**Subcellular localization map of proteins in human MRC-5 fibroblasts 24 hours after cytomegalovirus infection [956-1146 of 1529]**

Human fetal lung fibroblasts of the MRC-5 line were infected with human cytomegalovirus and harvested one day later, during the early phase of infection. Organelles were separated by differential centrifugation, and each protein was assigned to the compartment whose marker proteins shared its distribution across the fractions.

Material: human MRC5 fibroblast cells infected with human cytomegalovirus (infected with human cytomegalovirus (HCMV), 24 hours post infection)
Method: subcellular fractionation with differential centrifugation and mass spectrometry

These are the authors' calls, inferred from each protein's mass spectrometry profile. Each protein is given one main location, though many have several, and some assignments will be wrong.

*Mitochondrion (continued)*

| Gene | Note |
| --- | --- |
| ISOC2 | UniProt's location: cytoplasm and nucleus |
| KGD4 |  |
| KYAT3 |  |
| LACTB |  |
| LAP3 | UniProt's location: cytoplasm |
| LARS2 |  |
| LETM1 |  |
| LONP1 |  |
| LRPPRC |  |
| LYRM7 |  |
| MACROD1 | UniProt's location: nucleus |
| MAIP1 |  |
| MAOA |  |
| MCAT |  |
| MCCC2 |  |
| MCEE |  |
| MCU |  |
| MCUB |  |
| MDH2 |  |
| ME2 |  |
| MFF |  |
| MFN1 |  |
| MFN2 |  |
| MGARP |  |
| MGST3 |  |
| MICOS13 |  |
| MICU1 |  |
| MIPEP |  |
| MMUT |  |
| MPC2 |  |
| MPST |  |
| MRPL1 |  |
| MRPL11 |  |
| MRPL13 |  |
| MRPL16 |  |
| MRPL17 |  |
| MRPL19 |  |
| MRPL2 |  |
| MRPL20 |  |
| MRPL23 |  |
| MRPL24 |  |
| MRPL27 |  |
| MRPL28 |  |
| MRPL3 |  |
| MRPL30 |  |
| MRPL32 |  |
| MRPL34 |  |
| MRPL35 |  |
| MRPL37 |  |
| MRPL39 |  |
| MRPL4 |  |
| MRPL40 |  |
| MRPL41 |  |
| MRPL42 |  |
| MRPL43 |  |
| MRPL44 |  |
| MRPL45 |  |
| MRPL47 |  |
| MRPL48 |  |
| MRPL49 |  |
| MRPL53 |  |
| MRPL55 |  |
| MRPL58 |  |
| MRPS10 |  |
| MRPS15 |  |
| MRPS16 |  |
| MRPS17 |  |
| MRPS18A |  |
| MRPS18B |  |
| MRPS22 |  |
| MRPS23 |  |
| MRPS26 |  |
| MRPS27 |  |
| MRPS31 |  |
| MRPS33 |  |
| MRPS34 |  |
| MRPS35 |  |
| MRPS5 |  |
| MRPS6 |  |
| MRRF |  |
| MSRA |  |
| MTARC2 |  |
| MTCH1 |  |
| MTG1 |  |
| MTHFD1L |  |
| MTHFD2 |  |
| MTX1 |  |
| MTX2 |  |
| MTX3 |  |
| NADK2 |  |
| NAXD |  |
| NDUFA10 |  |
| NDUFA11 |  |
| NDUFA12 |  |
| NDUFA2 |  |
| NDUFA4 |  |
| NDUFA5 |  |
| NDUFA6 |  |
| NDUFA7 |  |
| NDUFA8 |  |
| NDUFA9 |  |
| NDUFAF1 |  |
| NDUFAF2 |  |
| NDUFAF4 |  |
| NDUFAF8 |  |
| NDUFB1 |  |
| NDUFB11 |  |
| NDUFB3 |  |
| NDUFB5 |  |
| NDUFB6 |  |
| NDUFB8 |  |
| NDUFB9 |  |
| NDUFC2-KCTD14 |  |
| NDUFS1 |  |
| NDUFS4 |  |
| NDUFS6 |  |
| NDUFS8 |  |
| NDUFV1 |  |
| NDUFV2 |  |
| NDUFV3 |  |
| NFU1 |  |
| NIPSNAP1 |  |
| NIPSNAP2 |  |
| NIPSNAP3A | UniProt's location: cytoplasm and cytosol |
| NIT2 | UniProt's location: cytoplasm |
| NLN |  |
| NMES1 | UniProt's location: nucleus |
| NNT |  |
| NSUN4 |  |
| NT5DC2 | UniProt's location: cytoplasm |
| NT5DC3 |  |
| OAT |  |
| OCIAD1 | UniProt's location: endosome |
| OCIAD2 |  |
| OGDH |  |
| OPA1 |  |
| OSGEPL1 |  |
| OXA1L |  |
| OXCT1 |  |
| PARL |  |
| PC |  |
| PCCA |  |
| PCCB |  |
| PCK2 |  |
| PDE12 |  |
| PDHA1 |  |
| PDP1 |  |
| PDPR |  |
| PGAM5 |  |
| PHB1 |  |
| PHB2 |  |
| PITRM1 |  |
| PMPCA |  |
| PMPCB |  |
| PNKD |  |
| PNPLA8 |  |
| PNPT1 |  |
| POLG |  |
| PPIF |  |
| PRDX3 |  |
| PRDX5 |  |
| PTCD1 |  |
| PTCD3 |  |
| PTGES2 | UniProt's location: Golgi and cytoplasm |
| PTRHD1 |  |
| PUS1 |  |
| PYCR1 |  |
| PYCR2 |  |
| QRSL1 |  |
| RARS2 |  |
| RDH13 |  |
| RHOT1 |  |
| RIDA |  |
| RMDN1 | UniProt's location: cytoplasm and cytoskeleton |
| ROMO1 |  |
| SAMM50 |  |
| SARS2 |  |
| SDHB |  |
| SFXN1 |  |
| SFXN3 |  |
| SHMT2 |  |
| SIRT3 |  |
| SLC25A1 |  |
| SLC25A11 |  |
| SLC25A12 |  |
| SLC25A13 |  |
| SLC25A20 |  |
| SLC25A24 |  |
| SLC25A3 |  |
| SLC25A4 |  |
| SLC25A5 |  |